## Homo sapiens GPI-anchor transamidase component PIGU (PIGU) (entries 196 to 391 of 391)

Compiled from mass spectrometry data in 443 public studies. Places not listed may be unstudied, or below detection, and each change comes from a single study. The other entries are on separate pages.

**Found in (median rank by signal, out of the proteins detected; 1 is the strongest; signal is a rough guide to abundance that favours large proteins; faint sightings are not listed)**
- dentate gyrus — #3300 of 4900 (1 study)
- mobilized peripheral blood CD34+ cells — #4400 of 8300 (1 study)
- iPS cells — #3900 of 6700 (2 studies, 2200 to 5600)
- T cells — #3500 of 5400 (1 study)
- H4 cells — #3400 of 5100 (1 study)
- HaCaT cells — #4300 of 8100 (2 studies, 4100 to 4500)
- HEK293 Flp-In cells — #4400 of 8400 (1 study)
- iPSC-derived microglia — #4000 of 6700 (2 studies, 3700 to 4200)
- keratinocytes — #3400 of 4900 (1 study)
- MCF-7 cells — #4100 of 7200 (7 studies, 2800 to 5300)
- SUM159PT cells — #3600 of 5500 (1 study)
- QBI-293 cells — #4000 of 7000 (1 study)
- K562 cells — #3900 of 6600 (10 studies, middle half 3000 to 4100)
- trophectoderm-like cells — #4500 of 8600 (1 study)
- myocardium — #3800 of 6000 (1 study)
- ME-1 cells — #3700 of 5800 (1 study)
- neural progenitor cells — #3900 of 6500 (2 studies, 3400 to 4500)
- articular chondrocytes — #4200 of 7200 (1 study)
- MIA PaCa-2 cells — #4300 of 7800 (2 studies, 3800 to 4800)
- bone marrow mesenchymal stem cells — #4100 of 7100 (1 study)
- T24 cells — #4300 of 7700 (2 studies, 3900 to 4800)
- iPSC-derived astrocytes — #4100 of 6900 (3 studies, 2100 to 4600)
- Jurkat cells — #4200 of 7100 (8 studies, middle half 3900 to 4500)
- H1299 cells — #4300 of 7500 (2 studies, 3600 to 5000)
- UM-UC-3 cells — #3600 of 5200 (1 study)
- Merkel cell carcinoma xenograft tumor (Homo sapiens with Mus musculus) — #5200 of 11000 (1 study)
- MCF10A cells — #4300 of 7300 (4 studies, 3700 to 4800)
- pancreatic cancer cells — #4000 of 6300 (1 study)
- Ishikawa cells — #4100 of 6800 (1 study)
- RKO cells — #3600 of 5200 (1 study)
- Huh7 cells (Homo sapiens with SARS coronavirus) — #4100 of 6500 (1 study)
- pancreatic islets — #4200 of 6900 (1 study)
- GAMG cells — #4100 of 6600 (1 study)
- MCF7 and T47D cells — #4400 of 7400 (1 study)
- double-positive cells — #3900 of 5800 (1 study)
- astrocytes — #3800 of 5600 (1 study)
- neurons — #3900 of 5800 (1 study)
- MDA-MB-468 cells — #4800 of 8800 (2 studies, 3800 to 5800)
- PLB-985 cells — #4000 of 5900 (1 study)
- NCI-H292 cells — #4000 of 6000 (1 study)
- exocrine pancreas — #4300 of 6700 (1 study)
- thoracic aorta — #4300 of 6800 (1 study)
- EA.hy926 cells — #4600 of 7900 (2 studies, 3400 to 5800)
- giant cell tumor of bone cells — #4400 of 7000 (1 study)
- MEG-01 cells — #4500 of 7400 (1 study)
- metastatic pancreatic ductal adenocarcinoma tumor — #4400 of 7000 (1 study)
- ovarian tumor — #5000 of 8900 (1 study)
- SNU-423 cells — #4300 of 6600 (1 study)
- HPAC cells — #4100 of 6100 (1 study)
- soleus muscle — #4000 of 5800 (1 study)
- HMy2.C1R cells — #4600 of 7700 (1 study)
- HCT116 cells — #4500 of 7200 (11 studies, middle half 3400 to 4900)
- HaCaT cells (Homo sapiens with Human alphaherpesvirus 1) — #4300 of 6600 (1 study)
- liver sinusoidal endothelial cells — #4400 of 6800 (1 study)
- Huh7 cells (Homo sapiens with MERS coronavirus) — #4400 of 6900 (1 study)
- LS180 cells — #5600 of 11000 (1 study)
- embryonic stem cells — #5100 of 9000 (3 studies, 2900 to 6600)
- melanoma cells — #4600 of 7400 (1 study)
- LPS141 cells — #4400 of 6600 (1 study)
- LP-1 cells — #4900 of 8100 (1 study)
- Ramos cells — #4400 of 6600 (1 study)
- SK-N-BE(2) cells — #4800 of 7600 (1 study)
- valve interstitial cells — #4800 of 7600 (1 study)
- iPSC-derived neuronal cells — #4900 of 7600 (1 study)
- MEL202 R625G-DEG cells — #5000 of 7900 (1 study)
- skin organoid epidermis — #4700 of 7100 (1 study)
- foreskin fibroblasts — #4800 of 7200 (1 study)
- Flp-In 293 cells — #5000 of 7700 (1 study)
- iPSC-derived cardiac cells — #4800 of 6800 (1 study)
- prostate cancer organoids — #4800 of 7100 (1 study)
- embryoid bodies — #4900 of 7200 (1 study)
- cholangiocytes — #5000 of 7500 (1 study)
- 1BR3-hTERT cells — #5000 of 7400 (1 study)
- hESC-derived organoids — #4900 of 7200 (1 study)
- 1321N1 cells — #6200 of 11000 (1 study)
- lymphoma cell lines — #5700 of 9100 (1 study)
- OPM-2 cells — #5400 of 8100 (1 study)
- hTERT RPE-1 cells — #5300 of 7800 (2 studies, 4900 to 5700)
- lung — #5700 of 8800 (3 studies, 3900 to 7600)
- Flp-In T-REx 293 cells — #5800 of 8300 (1 study)
- ARPE-19 cells — #5800 of 8300 (1 study)
- colorectal tumor — #6500 of 10000 (1 study)
- D283 Med cells — #6400 of 9600 (1 study)
- head and neck squamous cell carcinoma tumor — #6400 of 9200 (1 study)
- SK-MEL-28 cells — #7200 of 11000 (1 study)

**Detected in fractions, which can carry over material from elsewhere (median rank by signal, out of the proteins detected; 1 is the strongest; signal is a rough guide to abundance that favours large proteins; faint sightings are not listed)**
- NB-EBC1 cells, plasma membrane — #290 of 5000 (1 study)
- SK-N-BE(2)-C cells, plasma membrane — #470 of 4900 (1 study)
- NLF cells, plasma membrane — #450 of 4300 (1 study)
- HEK293T cells, REEP5-positive ER membrane vesicles — #480 of 3700 (1 study)
- SK-N-AS cells, plasma membrane — #640 of 4400 (1 study)
- MM.1S cells, cell surface — #550 of 2900 (1 study)
- AMO-1 cells, cell surface — #620 of 3400 (1 study)
- SK-BR-3 cells, membranes — #540 of 2500 (1 study)
- SH-SY5Y cells, plasma membrane — #940 of 4600 (1 study)
- PNT2 cells, membranes — #760 of 3000 (1 study)
- SHEP21N cells, membranes — #800 of 3200 (1 study)
- metastatic melanoma tissue, extracellular vesicles — #1100 of 6000 (1 study)
- U2OS cells, mitochondrial membranes — #900 of 3600 (1 study)
- NGP cells, plasma membrane — #1100 of 5500 (1 study)
- Caco-2 cells, membranes — #780 of 2600 (1 study)
- BEAS-2B cells, cytoplasm — #950 of 3800 (1 study)
- NBL-S cells, plasma membrane — #1100 of 4800 (1 study)
- U2OS cells, mitochondria-enriched membranes — #960 of 3900 (1 study)
- BEAS-2B cells, nucleus — #940 of 3600 (1 study)
- HEK293T cells, mitochondria — #850 of 2900 (1 study)
- Kelly cells, plasma membrane — #970 of 3400 (1 study)
- IMR-5 cells, plasma membrane — #1200 of 4500 (1 study)
- neuroblastoma xenograft, plasma membrane — #1200 of 4400 (1 study)

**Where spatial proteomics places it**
- endoplasmic reticulum — Flp-In 293 cells, MRC-5 cells, fibroblasts, HFFF2 cells, U2OS cells, liver, HEK293 cells, SGBS adipocytes, iNeurons

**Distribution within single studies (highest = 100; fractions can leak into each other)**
- thyroid cancer cells 100, biliary tract cancer cell lines 98, urinary tract cancer cells 81, central nervous system cancer cell lines 75, down to haematopoietic and lymphoid cancer cell lines 30
- SK-BR-3 cells 100, HCC1569 cells 93, HCC1937 cells 66, BT-549 cells 64, down to HCC1187 cells 47
- HL-60 cells 100, ME-1 cells 60, PLB-985 cells 46, THP-1 cells 40, down to Kasumi-1 cells 18
- SK-MEL-3 cells 100, RPMI-7951 cells 69, SH-4 cells 64, SK-MEL-1 cells 44, down to G-361 cells 29
- Panc 10.05 cells 100, SW1990 cells 55, HPAC cells 43, AsPC-1 cells 30, down to MIA PaCa-2 cells 10
- GIN31 cells membranes 100, GIN8 cells membranes 85, GIN28 cells membranes 61, astrocytes membranes 48
- OVSAHO cells 100, KURAMOCHI cells 85, IGROV1 cells 48, CaOV3 cells 46, down to A2780 cells 35
- fractions of neural stem cells: nucleus 100, whole 61, cytosol 45
- fractions of HEK293T cells: REEP5-positive ER membrane vesicles 100, microsomes 11, whole 6
- fractions of HEK293T cells: SEC61b-positive ER membrane vesicles 100, microsomes 13, whole 6
- fractions of MDA-MB-231 cells: motile vesicles 100, large extracellular vesicles 94, blebbisomes 47, small extracellular vesicles 3

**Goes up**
- adrenal gland tissue from children | adrenocortical tumour vs normal adrenal tissue | 1.7x (n=32)
- human ASC/TERT1 adipose-derived mesenchymal stem cells carrying a control shRNA vector | osteogenic induction for 14 days vs growth medium (day 0), control shRNA cells | 4.5x (n=3)
- human bone marrow-derived mesenchymal stromal cells expanded in culture | adipogenic differentiation (14 days) vs undifferentiated | 2x (n=5)
- human cerebral organoids derived from stem cells | day 25 vs day 0 of differentiation | 1.6x (n=4)
- 10-week cortical organoids differentiated from human induced pluripotent stem cells vs human induced pluripotent stem cells (UCLiOO017-A-1 line) | cortical organoids (BrainPhys medium) vs undifferentiated iPSCs | quantified only in BrainPhys organoid (n=3)
- adipocytes differentiated in culture from stromal vascular fraction cells of human subcutaneous adipose tissue | rosiglitazone vs solvent control | 2.1x (n=7)
- laser-microdissected epithelial cells from human fallopian tube lesions and high-grade serous carcinoma | invasive carcinoma vs FOXJ1-negative epithelium | 2.1x (n=6)
- human HFF-1 foreskin fibroblasts | HCMV infection (72 h) vs mock, in ZAP knockout cells | 1.5x (n=4)
- polysomes isolated from human Huh7 cells | poliovirus (3 h) vs mock | 3.3x (n=3)
- human iPSC-derived cardiomyocytes | day 60 vs day 5 of maturation, cTnC D65A mutant | 4.4x (n=3)
- human Ff-I01 iPSCs differentiated into hepatocyte-like cells in 2D culture | day 4 of differentiation vs day 0 iPSCs | 1.5x (n=2)
- human Ff-I01 iPSCs differentiated into hepatocyte-like cells in 2D culture | day 7 of differentiation vs day 0 iPSCs | 1.5x (n=3)
- human Ff-I01 iPSCs differentiated into hepatocyte-like cells in 2D culture | day 9 of differentiation vs day 0 iPSCs | 1.7x (n=3)
- human Ff-I01 iPSCs differentiated into hepatocyte-like cells in 2D culture | day 11 of differentiation vs day 0 iPSCs | 2.6x (n=3); this study has 3 more such comparisons
- liver tissue from patients with hepatocellular carcinoma | hepatocellular carcinoma tumor vs adjacent non-tumor tissue | 1.8x (n=124)
- human LM3 hepatocellular carcinoma cells | MALAT1 knockdown vs negative control | quantified only in MALAT1 knockdown (n=3)
- human LNCaP cells | compound T (48 h) vs DMSO | 1.6x (n=3)
- laser-microdissected cells from formalin-fixed prostate tissue of a patient with signet ring cell carcinoma | signet ring carcinoma cells vs non-cancerous epithelial cells | 2.7x (n=3)
- human ReNcell neural stem cells differentiated into neurons | day 18 vs day 0 of neuronal induction, 3D culture | 1.4x (n=2)
- human SW1222 colorectal cancer cells | hypoxia vs normoxia, both at pH 7.4 | 2.6x (n=3)
- PMA-differentiated human THP-1 macrophages | MVA infection (12 h) vs mock-infected (12 h) | 1.6x (n=2)
- PMA-differentiated human THP-1 macrophages | MVA infection with cytosine arabinoside (12 h) vs mock-infected (12 h) | 1.5x (n=2)
- PMA-differentiated human THP-1 macrophages vs human THP-1 cells | PMA-differentiated M0 macrophages vs undifferentiated THP-1 monocytes | 1.7x (n=3)

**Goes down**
- human A375 melanoma cells | vemurafenib (24 h) vs untreated | quantified only in untreated (n=3)
- human CRL-1620 brain cancer cells | Plasmax vs DMEM culture medium | quantified only in DMEM (n=3)
- human HEK293 cells | COX6B1 knockout vs wild type | 1.7x (n=3)
- human HEK293T cells | ATP5PD knockout vs wild type | 1.5x (n=3)
- human HFE145 gastric epithelial cells | IQGAP1 knockout vs parental | 1.6x (n=4)
- induced hepatocytes differentiated from human iPSCs in culture vs human induced pluripotent stem cells | induced hepatocytes vs iPSCs, both control | 1.5x (n=5)
- human induced pluripotent stem cells differentiated into keratinocytes in culture | passage 0 vs day 17 of differentiation | 2.2x (n=5)
- human KOLF2.1J iPSCs differentiated into neurons in culture | day 10 of neuronal differentiation vs undifferentiated iPSCs | 2.4x (n=5)
- human KOLF2.1J iPSCs differentiated into neurons in culture | day 14 of neuronal differentiation vs undifferentiated iPSCs | 2.6x (n=5)
- human KOLF2.1J iPSCs differentiated into neurons in culture | day 21 of neuronal differentiation vs undifferentiated iPSCs | 2x (n=5)
- human jejunal enteroids derived from adult stem cells | apical-out suspension culture vs Matrigel culture, both in differentiation medium for 6 days | 2x (n=4)
- human LNCaP prostate cancer cells vs human RWPE-1 benign prostate epithelial cells | LNCaP prostate cancer cells vs benign RWPE-1 cells, both in MEM | 1.5x (n=3)
- human SH-SY5Y neuroblastoma cells | differentiated vs undifferentiated, wild type | 2.1x (n=3)
- human SUM159 breast cancer cells | MZ1-resistant vs parental | 1.8x (n=4)
- human TREx-293 cells with conditional Ku70 knockout (endogenous Ku70 knocked out, Ku70-HA expressed under doxycycline control) | doxycycline withdrawal for 7 days vs doxycycline maintained for 7 days | 3.9x (n=3)
- human U251 glioblastoma cells under continuous temozolomide treatment | temozolomide for 6 days vs untreated | 2.3x (n=5)
- human U251 glioblastoma cells under continuous temozolomide treatment | temozolomide for 10 days vs untreated | 2x (n=5)
- tissue-engineered human veins | reconditioning with whole blood vs decellularized | 1.8x (n=15)

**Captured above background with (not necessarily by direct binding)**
- anti-HA pull-downs from human A549 cells expressing HA-tagged viral proteins | HA-SARS-CoV-2 NSP6 pull-down vs control pull-down | quantified only in SARS2 NSP6 (n=4)
- neutravidin pull-downs of clicked probe-labeled proteins from human epithelial cancer cells | x-alk-IAA probe with UV vs DMSO vehicle | 5.7x (n=4)
- neutravidin pull-downs of clicked probe-labeled proteins from human epithelial cancer cells | x-alk-IAA probe with UV vs without UV | 5x (n=4)
- BioID streptavidin pull-downs of BirA*-GR from human Flp-In T-REx 293 cells vs streptavidin pull-downs of BirA* control from human Flp-In T-REx 293 cells | BirA*-GR pull-down vs BirA* alone, both vehicle-treated | quantified only in GR vehicle (n=2)
- anti-HA pull-downs from human glioblastoma cells | CD47 pull-down vs control vector | 2.3x (n=3)
- anti-FLAG pull-downs from human HaCaT keratinocytes expressing FLAG-tagged dengue virus envelope protein | wild-type envelope pull-down vs control pull-down | 4x (n=3)
- anti-FLAG pull-downs from human HaCaT keratinocytes expressing FLAG-tagged dengue virus envelope protein | E273T envelope pull-down vs control pull-down | 7.4x (n=3)
- GFP-Trap pull-downs from human HEK293T cells transiently expressing split-Venus constructs | ARL6IP1-FAM134B heterodimer (V1-ARL6IP1/V2-FAM134B) pull-down vs Venus control | quantified only in Heterodimer (n=3)
- anti-GFP BiCAP pull-downs from human HEK293T cells co-expressing V1 and V2 constructs | FAM134B BiCAP pull-down vs control vector pull-down | quantified only in FAM134B (n=3)
- anti-GFP BiCAP pull-downs from human HEK293T cells co-expressing V1 and V2 constructs | FAM134B BiCAP pull-down vs control vector pull-down, both with Torin 1 | quantified only in FAM134B Torin (n=3)
- anti-FLAG pull-downs from human HEK293T cells co-expressing PLD3 and FICD | PLD3-FLAG pull-down vs untagged PLD3 control | quantified only in PLD3-FLAG bait (n=3)
- anti-FLAG pull-downs from human HEK293T cells co-expressing FICD and PLD3 | FICD-FLAG pull-down vs untagged FICD control | 2.8x (n=3)
- anti-FLAG pull-downs from human Huh7 cells expressing FLAG-tagged dengue virus envelope protein | wild-type envelope pull-down vs control pull-down | 10x (n=3)
- anti-FLAG pull-downs from human Huh7 cells expressing FLAG-tagged dengue virus envelope protein | E273T envelope pull-down vs control pull-down | 9.7x (n=3)
- streptavidin pull-downs of miniTurbo proximity labelling in human KBM7 cells | APH1A-miniTurbo pull-down vs GFP-miniTurbo, both DMSO | 6.4x (n=3)
- streptavidin pull-downs from human cells with doxycycline-induced NRAS Q61R expression after 14 days of senescence induction | 673A-Ald probe pull-down vs DMSO no-probe control | quantified only in 673A-Ald probe (n=4)
- streptavidin pull-downs from human RCC4 clear cell renal carcinoma cells expressing TurboID fusions | HILPDA-TurboID pull-down vs NES-TurboID pull-down | quantified only in HILPDA bait (n=2)
- streptavidin pull-downs of biotinylated proteins from human RPE1 cells stably expressing mCherry-p62 | miniTurbo-mCherry-p62 proximity labelling vs mCherry-p62 without miniTurbo | 2.2x (n=4)
- streptavidin-enriched proteins from human SJSA-1 cells photo-crosslinked with clickable probes | probe 2 vs Navtemadlin alone without probe | quantified only in Probe 2 (n=4)
- biotin-azide Neutravidin pull-downs of photo-crosslinked probe-labelled proteins from human SJSA-1 cells | OB-b3 probe (1 µM) vs null probe (20 µM) | quantified only in OB-b3 probe (n=4)
- biotin-azide Neutravidin pull-downs of photo-crosslinked probe-labelled proteins from human SJSA-1 cells | OP-1 probe (10 µM) vs null probe (20 µM) | quantified only in OP-1 probe (n=4)
- biotin-azide Neutravidin pull-downs of photo-crosslinked probe-labelled proteins from human SJSA-1 cells | PP-2 probe (5 µM) vs null probe (20 µM) | quantified only in PP-2 probe (n=4)
- BioID proximity-labelled proteins from human T-REx HEK293 cells | NS2B BioID vs negative control | 4.4x (n=4)
- BioID proximity-labelled proteins from human T-REx HEK293 cells | NS4A BioID vs negative control | 6x (n=4)
- BioID proximity-labelled proteins from human T-REx HEK293 cells | NS4B BioID vs negative control | 4.9x (n=4)
- anti-GFP nanobody pull-downs from nuclear extracts of human U2OS cells | YFP-PML pull-down vs wild-type control pull-down, both untreated | quantified only in YFP-PML untreated (n=4)

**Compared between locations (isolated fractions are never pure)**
- Homo sapiens CD4+ T cells | membrane/organelle fraction vs cytosol, resting cells | 4.6x higher (n=3)
- Homo sapiens foreskin fibroblasts | nuclear vs cytoplasmic fraction, mock-infected | 3.3x lower (n=3)
- human HEK293T cells expressing cleavable epitope-tagged REEP5 | microsomes vs cell lysate | 1.6x higher (n=3)
- Homo sapiens | HepG2 cells vs PH5CH hepatocytes | 1.8x higher (n=3)
- Homo sapiens | HUVECs vs iPSCs | 2.7x lower (n=3)
- Homo sapiens | KURAMOCHI vs NIHOVCAR3 cells | 2.1x higher (n=6)
- Homo sapiens | KURAMOCHI vs CAOV3 cells | 1.8x higher (n=6)
- extracellular vesicles from human MDA-MB-231 breast cancer cells | MoVes vs small EVs | 34x higher (n=3)
- human neural stem cells | nucleus vs cytosol | 2.2x higher (n=4)